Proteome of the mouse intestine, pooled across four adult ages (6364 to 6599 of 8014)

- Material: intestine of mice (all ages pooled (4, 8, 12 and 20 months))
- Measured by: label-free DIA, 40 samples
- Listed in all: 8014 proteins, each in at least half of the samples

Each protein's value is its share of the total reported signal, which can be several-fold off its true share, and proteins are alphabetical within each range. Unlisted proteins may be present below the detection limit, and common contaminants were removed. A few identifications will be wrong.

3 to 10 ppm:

- Aars2
- Aatf
- Abcd4
- Acot12
- Adap2
- Adck1
- Adgrl2
- Adprm
- Afap1
- Ahsa2
- Ak6
- Akap10
- Alg1
- Amt
- Apobec2
- Apobec3
- Apobr
- Arhgap24
- Arhgef10l
- Arhgef26
- Arid2
- Armcx3
- Asf1a
- Atp11b
- Bbx
- Bcap29
- Bnip5
- Bpifa2
- Brd1
- Brms1
- Brpf3
- Bscl2
- Ca6
- Cactin
- Cadm4
- Calcrl
- Card11
- Ccdc117
- Ccdc69
- Cd209d
- Cd79a
- Cfhr4
- Chac2
- Chek2
- Cntn1
- Coq10a
- Cplx2
- Cux1
- Cyhr1
- Dcaf11
- Dcun1d3
- Dennd1b
- Derpc
- Dgkb
- Dgkq
- Dmac2
- Dnajb9
- Dnajc16
- Dph1
- Ephb4
- Ercc6l
- Erich4
- F10
- Fam118a
- Fam234b
- Fbxw9
- Fhip1b
- Fibp
- Fmn1
- Fndc3b
- Fxyd5
- Fxyd7
- G6pc1
- Gabpb1
- Gan
- Ggcx
- Gja1
- Gle1
- Gm42715
- Gm5431
- Gnptg
- Gpcpd1
- Gpm6a
- Gprc5a
- Gpsm3
- Gtf2h1
- Gxylt1
- Hdac3
- Hectd4
- Herpud1
- Hmga2
- Igkv19-93
- Igkv8-30
- Il6st
- Ing3
- Irag2
- Isoc2b
- Itga4
- Jmy
- Kcnma1
- Khnyn
- Kif4
- Kmt2d
- Kynu
- Ldhd
- Limk2
- Litaf
- Lrch4
- Lrrc8d
- Maco1
- Mapkapk3
- Med12
- Med16
- Med21
- Meis1
- Mettl3
- Mgat5
- Ms4a4a
- Msi1
- Msrb2
- Mthfd2
- Mxra8
- Myo9b
- Napb
- Nbeal1
- Ncapg2
- Ndufaf5
- Nek3
- Nfya
- Ngfr
- Nlrp1b
- Nol9
- Nop53
- Nos2
- Ogfod3
- Oxld1
- Parp10
- Phip
- Phykpl
- Pik3ca
- Pitpnc1
- Pla2g10
- Pla2g6
- Plod3
- Pon1
- Pop5
- Ppp2r5b
- Prc1
- Prepl
- Prim1
- Prkrip1
- Prmt3
- Psd4
- Psen1
- Ptpro
- Pygo2
- Uncharacterized protein C1orf198 homolog (Q8C3W1)
- Reep4
- Retnlg
- Rnf149
- Rnft1
- Robo4
- Rpap1
- Rpf2
- Rrp1b
- Rsl24d1
- Sbf2
- Scaf1
- Scnm1
- Sema4g
- Senp3
- Serpinf1
- Setd1a
- Setd2
- Shroom2
- Sirt1
- Slc13a2
- Slc25a16
- Slc25a32
- Slc25a40
- Slc30a6
- Slc35f6
- Slc39a10
- Slc40a1
- Slc46a1
- Slc9a2
- Smagp
- Smarcd1
- Snx14
- Snx19
- Spn
- St6galnac2
- Steep1
- Stim2
- Ston1
- Stx1a
- Stx1b
- Suds3
- Syne3
- Synj2
- Sytl4
- Tacc2
- Taf5
- Ticam1
- Tlk1
- Tmem184a
- Tmem192
- Tmem209
- Tmem35a
- Tnfrsf11a
- Tpd52l1
- Trio
- Trpv2
- Tsc22d2
- Tusc3
- Txlng
- Txndc11
- Ube2q1
- Ubxn2a
- Ugcg
- Usp32
- Usp48
- Utp23
- Utp6
- Uvrag
- Vav2
- Vps33a
- Wbp4
- Wdhd1
- Wdr41
- Wdr45b
- Zdhhc6
- Zfx
- Zfyve27
- Zmat2
- Znf800